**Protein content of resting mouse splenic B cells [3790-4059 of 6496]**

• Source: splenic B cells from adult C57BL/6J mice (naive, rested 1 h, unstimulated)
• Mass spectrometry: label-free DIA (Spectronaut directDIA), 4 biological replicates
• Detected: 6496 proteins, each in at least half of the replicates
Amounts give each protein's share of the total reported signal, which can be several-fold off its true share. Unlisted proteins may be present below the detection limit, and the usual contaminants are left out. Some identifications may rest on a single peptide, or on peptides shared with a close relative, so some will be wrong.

• Bcl7a B-cell CLL/lymphoma 7 protein family member A; 17 ppm
• Sgf29 SAGA-associated factor 29; 17 ppm
• Mpi Mannose-6-phosphate isomerase; 17 ppm
• Bltp3b Bridge-like lipid transfer protein family member 3B; 17 ppm
• Pacsin1 Protein kinase C and casein kinase substrate in neurons protein 1; 17 ppm
• Ncoa6 Nuclear receptor coactivator 6; 17 ppm
• Eif1ad Probable RNA-binding protein EIF1AD; 17 ppm
• Alg1 Chitobiosyldiphosphodolichol beta-mannosyltransferase; 17 ppm
• Suox Sulfite oxidase, mitochondrial; 17 ppm
• Ciao1 Probable cytosolic iron-sulfur protein assembly protein CIAO1; 17 ppm
• Dnaaf10 Dynein axonemal assembly factor 10; 17 ppm
• Urod Uroporphyrinogen decarboxylase; 17 ppm
• Pon2 Serum paraoxonase/arylesterase 2; 17 ppm
• Gsdma Gasdermin-A; 17 ppm
• Nol12 Nucleolar protein 12; 16 ppm
• Nagk N-acetyl-D-glucosamine kinase; 16 ppm
• Atxn3 Ataxin-3; 16 ppm
• Mapk15 Mitogen-activated protein kinase 15; 16 ppm
• Tec Tyrosine-protein kinase Tec; 16 ppm
• Mrps6 Small ribosomal subunit protein bS6m; 16 ppm, found in 3 of 4
• Shoc2 Leucine-rich repeat protein SHOC-2; 16 ppm
• Cd2 T-cell surface antigen CD2; 16 ppm
• Tprkb EKC/KEOPS complex subunit Tprkb; 16 ppm
• Ccdc6 Coiled-coil domain-containing protein 6; 16 ppm
• Fam98c E9Family with sequence similarity 98, member C; 16 ppm
• Wrap73 WD repeat-containing protein WRAP73; 16 ppm
• Pcbd2 Pterin-4-alpha-carbinolamine dehydratase 2; 16 ppm
• Ppp2r5e Serine/threonine-protein phosphatase 2A 56 kDa regulatory subunit epsilon isoform; 16 ppm
• Pigo GPI ethanolamine phosphate transferase 3, catalytic subunit; 16 ppm
• Tomm40l Mitochondrial import receptor subunit TOM40B; 16 ppm
• Gna11 Guanine nucleotide-binding protein subunit alpha-11; 16 ppm
• Snx8 Sorting nexin-8; 16 ppm
• Mrps18b Small ribosomal subunit protein mS40; 16 ppm
• Entpd5 Ectonucleoside triphosphate diphosphohydrolase 5; 16 ppm
• Gba2 Non-lysosomal glucosylceramidase; 16 ppm
• Med27 Mediator of RNA polymerase II transcription subunit 27; 16 ppm
• Zdhhc20 Palmitoyltransferase ZDHHC20; 16 ppm
• Abca6 ATP-binding cassette sub-family A member 6; 16 ppm, found in 2 of 4
• Cnot6l CCR4-NOT transcription complex subunit 6-like; 16 ppm
• Rbx1 E3 ubiquitin-protein ligase RBX1; 16 ppm
• Prim1 DNA primase small subunit; 16 ppm
• Sar1a Small COPII coat GTPase SAR1A; 16 ppm
• Srp9 Signal recognition particle 9 kDa protein; 16 ppm
• Fam133b Protein FAM133B; 16 ppm
• Ddx28 Probable ATP-dependent RNA helicase DDX28; 16 ppm
• Jmjd1c Probable JmjC domain-containing histone demethylation protein 2C; 16 ppm
• Agpat1 1-acyl-sn-glycerol-3-phosphate acyltransferase alpha; 16 ppm
• Otud7b OTU domain-containing protein 7B; 16 ppm
• Tpm2 Tropomyosin beta chain; 16 ppm
• Trappc3 Trafficking protein particle complex subunit 3; 16 ppm
• Svil Supervillin; 16 ppm
• Fhip2a FHF complex subunit HOOK interacting protein 2A; 16 ppm
• Reep5 Receptor expression-enhancing protein 5; 16 ppm
• Rpp40 Ribonuclease P protein subunit p40; 16 ppm
• Med13 Mediator of RNA polymerase II transcription subunit 13; 16 ppm
• Mtco1 Cytochrome c oxidase subunit 1; 16 ppm
• Tbc1d10a TBC1 domain family member 10A; 16 ppm
• Prune1 Exopolyphosphatase PRUNE1; 16 ppm
• Rtf2 Replication termination factor 2; 16 ppm
• Ptpra Receptor-type tyrosine-protein phosphatase alpha; 16 ppm
• Kpna2 Importin subunit alpha-1; 16 ppm
• Polr1f DNA-directed RNA polymerase I subunit RPA43; 16 ppm
• Ears2 Nondiscriminating glutamyl-tRNA synthetase EARS2, mitochondrial; 16 ppm
• Cetn3 Centrin-3; 16 ppm
• Ptbp2 Polypyrimidine tract-binding protein 2; 16 ppm
• Prkab1 5'-AMP-activated protein kinase subunit beta-1; 16 ppm
• Serpina3c Serine protease inhibitor A3C; 16 ppm
• Ranbp9 Ran-binding protein 9; 16 ppm
• Bicral BRD4-interacting chromatin-remodeling complex-associated protein-like; 16 ppm
• Mrpl38 Large ribosomal subunit protein mL38; 16 ppm
• Serpinb9 Leukocyte elastase inhibitor; 16 ppm
• Dcaf11 DDB1- and CUL4-associated factor 11; 16 ppm
• Pip5k1a Phosphatidylinositol 4-phosphate 5-kinase type-1 alpha; 16 ppm
• Hdhd2 Haloacid dehalogenase-like hydrolase domain-containing protein 2; 16 ppm
• Kpna6 Importin subunit alpha-7; 16 ppm
• Cars2 Probable cysteine--tRNA ligase, mitochondrial; 16 ppm
• Mtx2 Metaxin-2; 16 ppm
• Coq6 Ubiquinone biosynthesis monooxygenase COQ6, mitochondrial; 16 ppm
• Ppm1m Protein phosphatase 1M; 16 ppm
• Gstz1 Maleylacetoacetate isomerase; 16 ppm
• Carnmt1 Carnosine N-methyltransferase; 16 ppm
• Ndufaf3 NADH dehydrogenase [ubiquinone] 1 alpha subcomplex assembly factor 3; 16 ppm
• Cyb5r1 NADH-cytochrome b5 reductase 1; 16 ppm
• Pxn Paxillin; 16 ppm
• Stam2 Signal transducing adapter molecule 2; 16 ppm
• Gsto1 Glutathione S-transferase omega-1; 16 ppm
• Polr3f DNA-directed RNA polymerase III subunit RPC6; 16 ppm
• Frmd8 FERM domain-containing protein 8; 16 ppm
• Mprip Myosin phosphatase Rho-interacting protein; 16 ppm
• Dennd10 DENN domain-containing protein 10; 16 ppm
• Znf106 Zinc finger protein 106; 16 ppm
• Ssh2 Protein phosphatase Slingshot homolog 2; 16 ppm
• Prmt3 Protein arginine N-methyltransferase 3; 16 ppm
• Polr1e DNA-directed RNA polymerase I subunit RPA49; 16 ppm
• Golph3l Golgi phosphoprotein 3-like; 16 ppm
• Pex11b Peroxisomal membrane protein 11B; 16 ppm
• Praf2 PRA1 family protein 2; 16 ppm
• Dck Deoxycytidine kinase; 16 ppm
• Mdp1 Magnesium-dependent phosphatase 1; 16 ppm
• Brat1 Integrator complex assembly factor BRAT1; 16 ppm
• Orc5 Origin recognition complex subunit 5; 16 ppm
• Smg7 Nonsense-mediated mRNA decay factor SMG7; 16 ppm
• Ppp3r1 Calcineurin subunit B type 1; 16 ppm
• Rsrc2 Arginine/serine-rich coiled-coil protein 2; 16 ppm
• Hdac10 Polyamine deacetylase HDAC10; 16 ppm
• Dapk3 Death-associated protein kinase 3; 16 ppm
• Pofut1 GDP-fucose protein O-fucosyltransferase 1; 16 ppm
• Prpf18 Pre-mRNA-splicing factor 18; 16 ppm
• Psmg2 Proteasome assembly chaperone 2; 16 ppm
• P18528 Ig heavy chain V region 6.96; 16 ppm
• Oas1a 2'-5'-oligoadenylate synthase 1A; 16 ppm
• Echdc1 Ethylmalonyl-CoA decarboxylase; 16 ppm
• Ampd3 AMP deaminase 3; 16 ppm
• Lsm12 Protein LSM12; 16 ppm
• Mtmr14 Phosphatidylinositol-3,5-bisphosphate 3-phosphatase MTMR14; 16 ppm
• Phrf1 PHD and RING finger domain-containing protein 1; 16 ppm
• Oasl1 2'-5'-oligoadenylate synthase-like protein 1; 15 ppm
• Eloc Elongin-C; 15 ppm
• Tceanc2 Transcription elongation factor A N-terminal and central domain-containing protein 2; 15 ppm
• Asf1a Histone chaperone ASF1A; 15 ppm
• Tssc4 U5 small nuclear ribonucleoprotein TSSC4; 15 ppm
• Iba57 Iron-sulfur cluster assembly factor IBA57, mitochondrial; 15 ppm
• Chkb Choline/ethanolamine kinase; 15 ppm
• Dapp1 Dual adapter for phosphotyrosine and 3-phosphotyrosine and 3-phosphoinositide; 15 ppm
• Hgsnat Heparan-alpha-glucosaminide N-acetyltransferase; 15 ppm
• Brms1 Breast cancer metastasis-suppressor 1 homolog; 15 ppm
• Haus3 HAUS augmin-like complex subunit 3; 15 ppm
• Ythdf1 YTH domain-containing family protein 1; 15 ppm
• Mrps26 Small ribosomal subunit protein mS26; 15 ppm
• Gle1 mRNA export factor GLE1; 15 ppm
• Letmd1 LETM1 domain-containing protein 1; 15 ppm
• Eif3j1 Eukaryotic translation initiation factor 3 subunit J-A; 15 ppm
• Stk25 Serine/threonine-protein kinase 25; 15 ppm
• Dlg1 Disks large homolog 1; 15 ppm
• Rnaseh2c Ribonuclease H2 subunit C; 15 ppm
• Grsf1 G-rich sequence factor 1; 15 ppm
• Ntan1 Protein N-terminal asparagine amidohydrolase; 15 ppm
• Atg4b Cysteine protease ATG4B; 15 ppm
• Impdh1 Inosine-5'-monophosphate dehydrogenase 1; 15 ppm
• Ccdc127 Coiled-coil domain-containing protein 127; 15 ppm
• Cand2 Cullin-associated NEDD8-dissociated protein 2; 15 ppm
• Prcp Lysosomal Pro-X carboxypeptidase; 15 ppm
• Recql5 ATP-dependent DNA helicase Q5; 15 ppm
• Gadd45gip1 Large ribosomal subunit protein mL64; 15 ppm
• Pigk GPI-anchor transamidase; 15 ppm
• Tor1b Torsin-1B; 15 ppm
• Ahdc1 Transcription factor Gibbin; 15 ppm
• Chrac1 Chromatin accessibility complex protein 1; 15 ppm
• Ipo8 Importin-8; 15 ppm
• Pank2 Pantothenate kinase 2, mitochondrial; 15 ppm
• Smpd2 Sphingomyelin phosphodiesterase 2; 15 ppm
• Atg5 Autophagy protein 5; 15 ppm
• Vamp4 Vesicle-associated membrane protein 4; 15 ppm
• Thumpd2 U6 snRNA (guanine-N(2))-methyltransferase THUMPD2; 15 ppm
• Ibtk Inhibitor of Bruton tyrosine kinase; 15 ppm
• Rtn4ip1 NAD(P)H oxidoreductase RTN4IP1, mitochondrial; 15 ppm
• Cdk17 Cyclin-dependent kinase 17; 15 ppm
• Tsen34 tRNA-splicing endonuclease subunit Sen34; 15 ppm
• Setd1b Histone-lysine N-methyltransferase SETD1B; 15 ppm
• Tlk2 Serine/threonine-protein kinase tousled-like 2; 15 ppm
• Cd55 Complement decay-accelerating factor, GPI-anchored; 15 ppm
• Hypk Huntingtin-interacting protein K; 15 ppm
• Mrps10 Small ribosomal subunit protein uS10m; 15 ppm
• Mvd Diphosphomevalonate decarboxylase; 15 ppm
• Thap12 52 kDa repressor of the inhibitor of the protein kinase; 15 ppm
• Map1lc3b Microtubule-associated protein 1 light chain 3 beta; 15 ppm
• Vps26c Vacuolar protein sorting-associated protein 26C; 15 ppm
• Stk11ip Serine/threonine-protein kinase 11-interacting protein; 15 ppm
• Saal1 Protein SAAL1; 15 ppm
• Timm9 Mitochondrial import inner membrane translocase subunit Tim9; 15 ppm
• Haus5 HAUS augmin-like complex subunit 5; 15 ppm
• Top3b DNA topoisomerase 3-beta-1; 15 ppm
• Htatip2 Protein HTATIP2; 15 ppm
• Rgs19 Regulator of G-protein signaling 19; 15 ppm
• Ctsd Cathepsin D; 15 ppm
• Tspan13 Tetraspanin-13; 15 ppm
• Mrpl55 Large ribosomal subunit protein mL55; 15 ppm
• Wdr24 GATOR2 complex protein WDR24; 15 ppm
• Paip1 Polyadenylate-binding protein-interacting protein 1; 15 ppm
• Trim30a Tripartite motif-containing protein 30A; 15 ppm
• Trip13 Pachytene checkpoint protein 2 homolog; 15 ppm
• Gstk1 Glutathione S-transferase kappa 1; 15 ppm
• Mapk9 Mitogen-activated protein kinase 9; 15 ppm
• Chm Rab proteins geranylgeranyltransferase component A 1; 15 ppm
• Arhgef11 E9Q0Rho guanine nucleotide exchange factor (GEF) 11; 15 ppm
• H2-T23 H-2 class I histocompatibility antigen, D-37 alpha chain; 15 ppm
• Bend5 BEN domain-containing protein 5; 15 ppm
• Rps6kb2 Ribosomal protein S6 kinase beta-2; 15 ppm
• Kat5 Histone acetyltransferase KAT5; 15 ppm
• Osbpl2 Oxysterol-binding protein-related protein 2; 15 ppm
• Nt5c3b 7-methylguanosine phosphate-specific 5'-nucleotidase; 15 ppm
• Epha2 Ephrin type-A receptor 2; 15 ppm
• Nedd8 Ubiquitin-like protein NEDD8; 15 ppm
• Ndrg3 Protein NDRG3; 15 ppm
• Mink1 Misshapen-like kinase 1; 15 ppm
• Tdrd3 Tudor domain-containing protein 3; 15 ppm
• Uchl1 Ubiquitin carboxyl-terminal hydrolase isozyme L1; 15 ppm
• Smad4 Mothers against decapentaplegic homolog 4; 15 ppm, found in 3 of 4
• Prkar2a cAMP-dependent protein kinase type II-alpha regulatory subunit; 15 ppm
• Scyl3 Protein-associating with the carboxyl-terminal domain of ezrin; 15 ppm
• Ehhadh Peroxisomal bifunctional enzyme; 15 ppm
• Crot Peroxisomal carnitine O-octanoyltransferase; 15 ppm
• Kdm3a Lysine-specific demethylase 3A; 15 ppm
• Lrrc8a Volume-regulated anion channel subunit LRRC8A; 15 ppm
• Abcd3 ATP-binding cassette sub-family D member 3; 15 ppm
• Gtf2h1 General transcription factor IIH subunit 1; 15 ppm
• Cyp51a1 Lanosterol 14-alpha demethylase; 15 ppm
• Mfn1 Mitofusin-1; 15 ppm
• Fadd FAS-associated death domain protein; 15 ppm
• Snapin SNARE-associated protein Snapin; 15 ppm
• Nop53 Ribosome biogenesis protein NOP53; 15 ppm
• Mrtfa Myocardin-related transcription factor A; 15 ppm, found in 3 of 4
• Tinf2 TERF1-interacting nuclear factor 2; 15 ppm
• Dnajb4 DnaJ homolog subfamily B member 4; 15 ppm
• Tubgcp4 Gamma-tubulin complex component 4; 15 ppm
• Ofd1 Centriole and centriolar satellite protein OFD1; 14 ppm
• Riox1 Ribosomal oxygenase 1; 14 ppm
• Pih1d1 PIH1 domain-containing protein 1; 14 ppm
• Esco1 N-acetyltransferase ESCO1; 14 ppm
• Atp5mj ATP synthase F(0) complex subunit j, mitochondrial; 14 ppm
• Spast Spastin; 14 ppm
• Gtf2h4 General transcription factor IIH subunit 4; 14 ppm
• Tent4b Terminal nucleotidyltransferase 4B; 14 ppm
• Commd10 COMM domain-containing protein 10; 14 ppm
• Med20 Mediator of RNA polymerase II transcription subunit 20; 14 ppm
• Pcyt1a Choline-phosphate cytidylyltransferase A; 14 ppm
• Bcl7c B-cell CLL/lymphoma 7 protein family member C; 14 ppm
• Taf8 Transcription initiation factor TFIID subunit 8; 14 ppm
• Gpatch1 G patch domain-containing protein 1; 14 ppm
• Snrnp27 U4/U6.U5 small nuclear ribonucleoprotein 27 kDa protein; 14 ppm
• Cenpv Centromere protein V; 14 ppm
• Dph5 Diphthine methyl ester synthase; 14 ppm
• Nubp1 Cytosolic Fe-S cluster assembly factor NUBP1; 14 ppm
• Epc1 Enhancer of polycomb homolog 1; 14 ppm
• Pggt1b Geranylgeranyl transferase type-1 subunit beta; 14 ppm
• Scaf1 Splicing factor, arginine/serine-rich 19; 14 ppm
• Kdm2b Lysine-specific demethylase 2B; 14 ppm
• Dennd6a Protein DENND6A; 14 ppm
• Arl14ep ARL14 effector protein; 14 ppm
• Bloc1s2 Biogenesis of lysosome-related organelles complex 1 subunit 2; 14 ppm
• Rfxap Regulatory factor X-associated protein; 14 ppm
• Abitram Protein Abitram; 14 ppm
• Ttc5 Tetratricopeptide repeat protein 5; 14 ppm
• Ccnl2 Cyclin-L2; 14 ppm
• Acta1 Actin, alpha skeletal muscle; 14 ppm
• Epg5 Ectopic P granules protein 5 homolog; 14 ppm
• Tmem192 Transmembrane protein 192; 14 ppm
• Fabp5 Fatty acid-binding protein 5; 14 ppm
• Mgat2 Alpha-1,6-mannosyl-glycoprotein 2-beta-N-acetylglucosaminyltransferase; 14 ppm
• Atg2b Autophagy-related protein 2 homolog B; 14 ppm
• Mcrs1 Microspherule protein 1; 14 ppm
• Smyd5 Protein-lysine N-trimethyltransferase SMYD5; 14 ppm
• Scamp2 Secretory carrier-associated membrane protein 2; 14 ppm
• Uvssa UV-stimulated scaffold protein A; 14 ppm
• Hs1bp3 HCLS1-binding protein 3; 14 ppm
• Rhbdf2 Inactive rhomboid protein 2; 14 ppm
• Tyw1 S-adenosyl-L-methionine-dependent tRNA 4-demethylwyosine synthase TYW1; 14 ppm
• Prkca Protein kinase C alpha type; 14 ppm
• Krit1 Krev interaction trapped protein 1; 14 ppm
• Timm17b Mitochondrial import inner membrane translocase subunit Tim17-B; 14 ppm
• Ttc1 Tetratricopeptide repeat protein 1; 14 ppm
• Scnm1 Sodium channel modifier 1; 14 ppm
• Rbm38 RNA-binding protein 38; 14 ppm
• Adi1 Acireductone dioxygenase; 14 ppm
• Bmi1 Polycomb complex protein BMI-1; 14 ppm
• Clpb Mitochondrial disaggregase; 14 ppm
• Lpgat1 Acyl-CoA:lysophosphatidylglycerol acyltransferase 1; 14 ppm
• Nudt2 Bis(5'-nucleosyl)-tetraphosphatase [asymmetrical]; 14 ppm
• Disc1 Disrupted in schizophrenia 1 homolog; 14 ppm
• Secisbp2 Selenocysteine insertion sequence-binding protein 2; 14 ppm